COX5B (Cytochrome c oxidase subunit 5B, mitochondrial) in Sus scrofa

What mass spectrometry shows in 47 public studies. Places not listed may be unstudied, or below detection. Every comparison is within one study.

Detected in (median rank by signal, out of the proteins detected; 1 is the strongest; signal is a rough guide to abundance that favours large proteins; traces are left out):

- longissimus dorsi muscle; no. 69 of 5100 (1 study)
- right atrium; no. 110 of 5200 (1 study)
- left atrium; no. 120 of 5200 (1 study)
- pancreatic ductal organoids; no. 200 of 8300 (1 study)
- heart left ventricle; no. 120 of 2400 (2 studies, 85 to 140)
- right ventricle; no. 170 of 5000 (1 study)
- distal colon; no. 140 of 3200 (1 study)
- proximal colon; no. 170 of 3500 (1 study)
- heart; no. 130 of 1700 (3 studies, 59 to 140)
- cerebral cortex; no. 240 of 4600 (1 study)
- left ventricle; no. 270 of 5000 (1 study)
- sperm; no. 150 of 1500 (2 studies, 69 to 240)
- caudate nucleus; no. 290 of 5100 (1 study)
- pancreas; no. 410 of 6500 (2 studies, 310 to 510)
- jejunum; no. 310 of 3500 (1 study)
- duodenum; no. 310 of 3500 (1 study)
- skeletal muscle; no. 240 of 1800 (4 studies, 89 to 360)
- peripheral blood mononuclear cells; no. 310 of 2800 (1 study)
- cecum; no. 360 of 3500 (1 study)
- heart; no. 220 of 1400 (1 study)
- skeletal muscle (upper arm); no. 250 of 1600 (1 study)
- stomach pylorus; no. 360 of 3000 (1 study)
- skeletal muscle (thigh); no. 280 of 1700 (1 study)
- WSL cells; no. 390 of 3300 (2 studies, 370 to 410)
- vocal fold; no. 290 of 1600 (1 study)
- monocyte-derived macrophages; no. 97 of 170 (1 study)
- liver; no. 460 of 3700 (2 studies, 120 to 800)
- monocyte-derived macrophages (Sus scrofa with Suid alphaherpesvirus 1); no. 120 of 200 (1 study)
- sperm; no. 350 of 1700 (1 study)
- kidney; no. 500 of 3300 (1 study)
- lung; no. 560 of 4200 (2 studies, 380 to 740)
- triceps brachii muscle; no. 270 of 950 (1 study)
- biceps femoris muscle; no. 260 of 910 (1 study)
- granulosa cells; no. 540 of 3700 (2 studies, 450 to 630)
- retina; no. 220 of 610 (1 study)
- monocyte-derived macrophages (Sus scrofa with African swine fever virus); no. 150 of 270 (1 study)
- ileum; no. 580 of 3300 (1 study)
- glomerulus; no. 380 of 1400 (1 study)
- skeletal muscle; no. 330 of 780 (1 study)
- fermented sausage (Sus scrofa with Lactococcus lactis); no. 540 of 1900 (1 study)
- IPEC-J2 cells (Sus scrofa with Salmonella enterica); no. 570 of 2100 (1 study)
- anterior pituitary cells; no. 1000 of 6400 (1 study)
- bladder urothelium; no. 300 of 490 (1 study)
- IPEC-J2 cells; no. 640 of 2000 (1 study)
- stomach fundus; no. 700 of 2400 (1 study)
- airway leukocytes; no. 700 of 2400 (1 study)
- lung; no. 750 of 2800 (2 studies, 67 to 1400)
- oocytes; no. 620 of 1700 (1 study)
- adenohypophysis; no. 770 of 2600 (1 study)
- liver; no. 620 of 1500 (1 study)
- muscle satellite cells; no. 830 of 2700 (1 study)
- lung upper lobe; no. 900 of 2900 (1 study)
- jejunum; no. 650 of 1300 (1 study)
- lung lower lobe; no. 1000 of 3200 (1 study)
- endometrium; no. 1400 of 5100 (1 study)
- pituitary gland; no. 4500 of 6400 (1 study)

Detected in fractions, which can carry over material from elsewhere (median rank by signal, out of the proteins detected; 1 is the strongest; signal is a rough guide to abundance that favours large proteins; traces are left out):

- liver, microsomes; no. 25 of 240 (1 study)
- gastric parietal cells, stimulation-associated vesicles; no. 95 of 2400 (1 study)
- gastric parietal cells, tubulovesicles; no. 180 of 2400 (1 study)

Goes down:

- jejunum of 7-day-old piglets | PEDV infection vs uninfected control | 1.9-fold (n=7)
- longissimus dorsi muscle of small-body Lijiang pigs | 6 months vs 0 months old, small-body Lijiang pigs | 1.7-fold (n=3)
- skeletal muscle of domestic pigs | DMD exon 52 deletion vs wild type, younger than 1 week | 1.8-fold (n=4)
- skeletal muscle (tibialis cranialis) of 3.5-month-old pigs | Duchenne muscular dystrophy model (DMD exon 52 deletion) vs wild type | 2.2-fold (n=3)